Homo sapiens MAD2L2 Mitotic spindle assembly checkpoint protein MAD2B

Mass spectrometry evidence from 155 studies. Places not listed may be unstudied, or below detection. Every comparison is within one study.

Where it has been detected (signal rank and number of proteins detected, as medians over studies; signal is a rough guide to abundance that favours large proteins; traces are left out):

iPSC-derived dopaminergic neurons [rank 860 of 8800 (1 study)]
HEK293 Flp-In cells [rank 2100 of 8400 (1 study)]
pluripotent stem cells [rank 1900 of 5600 (1 study)]
Flp-In 293 cells [rank 2300 of 7700 (1 study)]
induced pluripotent stem cells [rank 2500 of 7500 (14 studies, middle half 2100 to 3200)]
ChiPS4 cells [rank 1800 of 3900 (1 study)]
trophectoderm-like cells [rank 2700 of 8600 (1 study)]
telencephalic organoids [rank 2700 of 5900 (1 study)]
NCI-H660 cells [rank 3500 of 9500 (1 study)]
embryonic stem cells [rank 3100 of 7100 (6 studies, 1700 to 4600)]
iPSC-derived midbrain progenitor cells [rank 3000 of 6700 (1 study)]
stem cell-derived cerebral organoids [rank 3000 of 5600 (1 study)]
glioma stem cells [rank 3700 of 8500 (2 studies)]
hESC-derived organoids [rank 3600 of 7200 (1 study)]
HAP1 cells [rank 3600 of 7000 (10 studies, middle half 3000 to 4300)]
Ewing sarcoma cells [rank 3700 of 7300 (1 study)]
iPS cells [rank 2900 of 4300 (3 studies, 1900 to 4800)]
HEK293T cells [rank 3800 of 7600 (9 studies, middle half 3500 to 5300)]
SH-SY5Y cells [rank 4000 of 8100 (8 studies, middle half 3300 to 5100)]
iPSC-derived neuronal cells [rank 3900 of 7600 (1 study)]
MIA PaCa-2 cells [rank 4200 of 8600 (1 study)]
neural progenitor cells [rank 4000 of 7500 (2 studies, 3300 to 4600)]
lymphoma cell lines [rank 4400 of 9100 (1 study)]
U2OS cells [rank 4100 of 7600 (3 studies, 2700 to 5900)]
HMC3 cells [rank 4200 of 8100 (2 studies, 3500 to 4900)]
prostate cancer cells [rank 4600 of 9600 (1 study)]
T-ALL cells [rank 4100 of 7500 (1 study)]
RS4;11 cells [rank 3700 of 5800 (1 study)]
QBI-293 cells [rank 4000 of 7000 (1 study)]
KCNR cells [rank 4500 of 8700 (1 study)]
MOLT-4 cells [rank 3800 of 6100 (1 study)]
HT-1080 cells [rank 4400 of 8200 (1 study)]
SEM cells [rank 4400 of 8100 (1 study)]
HEK293 cells [rank 4200 of 7400 (14 studies, middle half 3900 to 4900)]
iPSC-derived neurons [rank 4000 of 6400 (2 studies, 2800 to 5200)]
fibroblasts [rank 4300 of 7600 (1 study)]
MelJuSo cells [rank 4100 of 6700 (1 study)]
HCT116 cells [rank 4400 of 7500 (8 studies, middle half 3500 to 5000)]
cerebral organoids [rank 4100 of 6300 (2 studies, 3000 to 5200)]
THP-1 cells [rank 4200 of 6400 (1 study)]
Jurkat cells [rank 4800 of 8100 (2 studies, 4200 to 5300)]
foreskin fibroblasts [rank 5000 of 9000 (1 study)]
iPSC-derived cardiac cells [rank 4400 of 6800 (1 study)]
MM.1S cells [rank 4900 of 8300 (1 study)]
mesangial cells [rank 4500 of 6800 (1 study)]
MDA-MB-468 cells [rank 5700 of 11000 (1 study)]
BT-549 cells [rank 4700 of 7200 (2 studies, 4300 to 5000)]
PC-3 cells [rank 4800 of 7700 (2 studies, 4000 to 5600)]
MCF7 cells [rank 4500 of 6600 (1 study)]
Mast97 cells [rank 5200 of 8700 (1 study)]
HMy2.C1R cells [rank 4900 of 7700 (1 study)]
MAST109 cells [rank 5200 of 8700 (1 study)]
LP-1 cells [rank 5100 of 8100 (1 study)]
giant cell tumor of bone cells [rank 4700 of 7000 (1 study)]
T-REx-293 cells [rank 5300 of 8900 (1 study)]
mobilized peripheral blood CD34+ cells [rank 5200 of 8300 (1 study)]
osteosarcoma cells [rank 4800 of 7100 (1 study)]
embryoid bodies [rank 4800 of 7200 (1 study)]
Merkel cell carcinoma xenograft tumor (Homo sapiens with Mus musculus) [rank 5900 of 11000 (1 study)]
1321N1 cells [rank 6000 of 11000 (1 study)]
iPSC-derived astrocytes (Homo sapiens with JC polyomavirus) [rank 5000 of 7600 (1 study)]
K562 cells [rank 5100 of 7700 (5 studies, 3000 to 5900)]
NALM-6 cells [rank 5300 of 8100 (1 study)]
SW480 cells [rank 5600 of 8800 (2 studies, 5000 to 6200)]
SNU-C5 cells (Homo sapiens with Escherichia coli) [rank 5700 of 9100 (1 study)]
SNU-C5 cells [rank 5300 of 8000 (1 study)]
D283 Med cells [rank 5900 of 9600 (1 study)]
LPS141 cells [rank 5400 of 8200 (1 study)]
OPM-2 cells [rank 5400 of 8100 (1 study)]
medulloblastoma [rank 5500 of 8200 (1 study)]
iPSC-derived neural cells [rank 5500 of 8300 (1 study)]
medulloblastoma tumor [rank 5500 of 8300 (1 study)]
HepG2 cells [rank 5600 of 8200 (1 study)]
MDA-MB-231 cells [rank 6000 of 9400 (1 study)]
Huh7 cells [rank 6000 of 9000 (2 studies, 4700 to 7400)]
SK-MEL-28 cells [rank 6700 of 11000 (1 study)]

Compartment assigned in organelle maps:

nucleus [Flp-In 293 cells, iNeurons]

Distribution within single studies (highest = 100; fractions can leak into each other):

soft tissue cancer cell lines 100, bone cancer cell lines 91, esophagus cancer cell lines 77, endometrium cancer cell lines 67, down to thyroid cancer cells 33
HCC1187 cells 100, BT-549 cells 82, HCC1569 cells 80, HCC70 cells 65, down to LCC2 cells 55
MDA-MB-157 cells 100, CAL-51 cells 84, MCF7 cells 69, BT-20 cells 66, down to SUM149PT cells 55
induced pluripotent stem cells 100, HT-29 cells 26, RKO cells 24
embryonic stem cells 100, foreskin fibroblasts 43, embryoid bodies 38
fractions of neural stem cells: nucleus 100, whole 45, cytosol 28

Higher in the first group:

primary B cells isolated from human peripheral blood and cultured | EBV infection (2 days) vs uninfected | 1.5× (n=3)
primary B cells isolated from human peripheral blood and cultured | EBV infection (4 days) vs uninfected | 2× (n=3)
primary B cells isolated from human peripheral blood and cultured | EBV infection (7 days) vs uninfected | 1.8× (n=3)
primary B cells isolated from human peripheral blood and cultured | EBV infection (14 days) vs uninfected | 1.5× (n=3)
human EW-22 Ewing sarcoma cells with doxycycline-inducible EWSR1-FLI1 shRNA | doxycycline-induced EWSR1-FLI1 knockdown vs untreated | 1.5× (n=3)
crude chromatin fraction of human HEK293 cells | heat shock vs control | 1.6× (n=3)
human induced pluripotent stem cells 201B7 vs human dermal fibroblasts HDF1388 in culture | iPSC 201B7 vs parental dermal fibroblasts | quantified only in iPSC (n=3)
early-stage non-small cell lung cancer tumours | large cell neuroendocrine carcinoma vs adenocarcinoma | 1.6× (n=10)
human MIA PaCa-2 pancreatic cancer cells | hydroxychloroquine vs water control | quantified only in HCQ (n=3)
human SH-SY5Y neuroblastoma cells | differentiated vs undifferentiated, wild type | 1.7× (n=3)
human SH-SY5Y neuroblastoma cells | FT671 vs DMSO, undifferentiated | 1.7× (n=3)
PMA-differentiated human THP-1 macrophages | MVA infection (12 h) vs mock-infected (12 h) | 2.6× (n=2)
PMA-differentiated human THP-1 macrophages | MVA infection with cytosine arabinoside (12 h) vs mock-infected (12 h) | 2× (n=2)
chromatin fraction of human U2OS cells | H2O2 (60 min) vs untreated | 2.8× (n=4)

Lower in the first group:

human A549-ACE2 cells | SARS-CoV-2 infection (24 h) vs mock | 1.8× (n=4)
human cerebral organoids derived from stem cells | day 25 vs day 0 of differentiation | 1.3× (n=4)
human cerebral organoids derived from stem cells | day 43 vs day 0 of differentiation | 1.7× (n=4)
human cerebral organoids derived from stem cells | day 70 vs day 0 of differentiation | 1.9× (n=4)
human cerebral organoids derived from stem cells | day 120 vs day 0 of differentiation | 2× (n=4)
10-week cortical organoids differentiated from human induced pluripotent stem cells vs human induced pluripotent stem cells (UCLiOO017-A-1 line) | cortical organoids (IDMA medium) vs undifferentiated iPSCs | quantified only in iPSC (n=3)
embryoid bodies differentiated from human hi12 iPSCs vs human hi12 induced pluripotent stem cells | embryoid bodies vs iPSCs | 1.3× (n=3)
embryoid bodies differentiated from human H9 embryonic stem cells vs human H9 embryonic stem cells | embryoid body differentiation vs undifferentiated stem cells | 1.4× (n=3)
embryoid bodies differentiated from human HS980 embryonic stem cells vs human HS980 embryonic stem cells | embryoid body differentiation vs undifferentiated stem cells | 2.6× (n=3)
human HCT116 cells | indisulam (24 h) vs DMSO | 1.5× (n=6)
human HEK293 cells | BI03058451 (1 µM, 24 h) vs DMSO | 1.5× (n=3)
human HEK293 cells | cycloheximide (100 µg/ml, 24 h) vs DMSO | 1.5× (n=3)
human HEK293 cells | CC-885 (1 µM, 24 h) vs DMSO | 1.5× (n=3)
human HEK293 wild-type cells | hypoxia (1% O2, 1 week) vs normoxia (21% O2) | 2.4× (n=3)
human Huh7 hepatoma cells | 10 mM FAC with copper vs untreated | 1.5× (n=4)
NP-40-insoluble fraction of human IMR90 lung fibroblasts | replicative senescent vs proliferative | 2.1× (n=4)
NP-40-insoluble fraction of human IMR90 lung fibroblasts | replicative senescent vs proliferative, both ATP-supplemented | 1.5× (n=4)
NP-40-soluble fraction of human IMR90 lung fibroblasts | replicative senescent vs proliferative | 1.8× (n=4)
proliferative early-passage human IMR90 lung fibroblasts | Inflachromene (5 days) vs untreated | 2.5× (n=3)
proliferative early-passage human IMR90 lung fibroblasts | DMAG-17 (3 days) vs untreated | 1.5× (n=3)
human IMR90 lung fibroblasts | replicative senescence vs proliferative cells | 1.7× (n=4)
induced hepatocytes differentiated from human iPSCs in culture vs human induced pluripotent stem cells | induced hepatocytes vs iPSCs, both control | quantified only in iPSC control (n=5)
human hiPSC-derived Ngn2-induced neurons vs human hiPSCs | Ngn2-induced neurons (18 days) vs hiPSCs | 2.2× (n=2)
H9 human embryonic stem cells differentiating into induced neurons by NGN2 induction | day 1 vs day 0 of neuronal differentiation | 2.2× (n=2)
H9 human embryonic stem cells differentiating into induced neurons by NGN2 induction | day 2 vs day 0 of neuronal differentiation | 2.3× (n=2)
H9 human embryonic stem cells differentiating into induced neurons by NGN2 induction | day 4 vs day 0 of neuronal differentiation | 1.7× (n=2)
H9 human embryonic stem cells differentiating into induced neurons by NGN2 induction | day 6 vs day 0 of neuronal differentiation | 1.4× (n=2); this study has 3 more such comparisons
human iPSC-derived cells carrying doxycycline-inducible NGN2, cultured feeder-free | day 7 of neuronal induction vs undifferentiated iPSCs | 9.1× (n=3)
human iPSC-derived cells carrying doxycycline-inducible NGN2, cultured feeder-free | day 14 of neuronal induction vs undifferentiated iPSCs | 7.1× (n=3)
human iPSC-derived endothelial cells vs human induced pluripotent stem cells | iPSC-derived endothelial cells (day 21) vs undifferentiated iPSCs | quantified only in iPSC (n=3)
human induced pluripotent stem cells differentiated into keratinocytes in culture | day 17 of differentiation vs day 0 | 5× (n=5)
human Ff-I01 iPSCs differentiated into hepatocyte-like cells in 2D culture | day 4 of differentiation vs day 0 iPSCs | 2.3× (n=2)
human Ff-I01 iPSCs differentiated into hepatocyte-like cells in 2D culture | day 13 of differentiation vs day 0 iPSCs | 2.1× (n=3)
human Ff-I01 iPSCs differentiated into hepatocyte-like cells in 2D culture | day 17 of differentiation vs day 0 iPSCs | 6.4× (n=2)
human Ff-I01 iPSCs differentiated into hepatocyte-like cells in 2D culture | day 21 of differentiation vs day 0 iPSCs | 3.9× (n=3)
human LNCaP cells grown in charcoal-stripped serum medium | 10 nM R1881 vs ethanol vehicle | 2× (n=3)
human LNCaP cells | compound T (48 h) vs DMSO | 2.7× (n=3)
human MDA-MB-231 breast cancer cells | palbociclib (7 days) vs DMSO, in serum-containing medium | 2.1× (n=2)
human MDA-MB-231 breast cancer cells | palbociclib (7 days) vs DMSO, serum-free medium for the last 24 h | 2× (n=3)
human MM.1S multiple myeloma cells | palbociclib (24 h) vs DMSO | 1.5× (n=2)
human MM.1S multiple myeloma cells | YKL-06-102 (24 h) vs DMSO | 1.4× (n=2)
human high-grade serous ovarian cancer cells | MEK inhibitor (72 h) vs DMSO | quantified only in DMSO (n=3)
human PC3 cells | compound T (48 h) vs DMSO | 3.3× (n=3)
human ReNcell neural stem cells differentiated into neurons | day 3 vs day 0 of neuronal induction, 2D culture | 1.6× (n=2)
human ReNcell neural stem cells differentiated into neurons | day 8 vs day 0 of neuronal induction, 2D culture | 2× (n=2)
human ReNcell neural stem cells differentiated into neurons | day 18 vs day 0 of neuronal induction, 2D culture | 1.8× (n=2)
human ReNcell neural stem cells differentiated into neurons | day 3 vs day 0 of neuronal induction, 3D culture | 1.4× (n=2)
human ReNcell neural stem cells differentiated into neurons | day 8 vs day 0 of neuronal induction, 3D culture | 1.4× (n=2)
human SH-SY5Y neuroblastoma cells | differentiation for 10 days vs undifferentiated, wild type | 2.9× (n=3)
human SK-N-BE2 neuroblastoma cells expressing Cas9 | MPP8 knockout vs non-targeting control | quantified only in NTC control (n=3)
human SW1222 colorectal cancer cells | hypoxia vs normoxia, both at pH 6.4 | 2.1× (n=3)
human SW1222 colorectal cancer cells | acidic pH 6.4 vs pH 7.4, both in hypoxia | 1.6× (n=3)
human THP-1 cells | Semliki Forest virus infection vs mock | 1.8× (n=4)
human naive pluripotent stem cells differentiated in 2D culture toward trophectoderm | 2% DMSO vs N2B27 medium without DMSO | 3.1×

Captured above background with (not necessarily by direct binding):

anti-HA pull-downs from human cultured cells arrested in mitosis with nocodazole and treated with BI-2536 | PLK1-3HA pull-down vs control pull-down | 8.6× (n=6)
anti-Strep pull-downs from human HEK293 Flp-In T-REx cells inducibly expressing SH-tagged bait | SH-SZT2 pull-down (starved) vs SH-GFP pull-down | quantified only in SZT2 starved (n=6)
streptavidin pull-downs from human HEK293T (Flp-In T-REx 293) cells with tetracycline-induced expression of the biotin ligase BirA*, grown with biotin | PSMC2-BirA* pull-down vs BirA* alone | 6.3× (n=4)
anti-GATA4 pull-downs from nuclear extracts of human iPSC-derived cardiac progenitors | anti-GATA4 pull-down from wild-type vs GATA4-knockout cells | quantified only in wild type (n=3)

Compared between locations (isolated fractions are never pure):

Homo sapiens | foreskin fibroblasts vs H9 embryonic stem cells | 1.6× lower (n=3)
Homo sapiens | foreskin fibroblasts vs HS980 embryonic stem cells | 2.3× lower (n=3)
Homo sapiens | HT-29 cells vs iPSCs | 3.8× lower (n=3)
Homo sapiens | HUVECs vs iPSCs | quantified only in iPSC (n=3)
human neural stem cells | nucleus vs whole cell input | 1.9× higher (n=4)
human neural stem cells | nucleus vs cytosol | 3.1× higher (n=4)
Homo sapiens | RKO cells vs iPSCs | 4.2× lower (n=3)

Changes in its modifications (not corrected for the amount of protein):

K190 acetylation (Q9UI95): human HAP1 cells | HDAC3 knockout with catalytically inactive HDAC3 vs wild type | 1.5× higher (n=3)
K190 acetylation (Q9UI95): human JJN3 multiple myeloma cells | KANSL2 knockout vs wild type | 1.5× lower (n=4)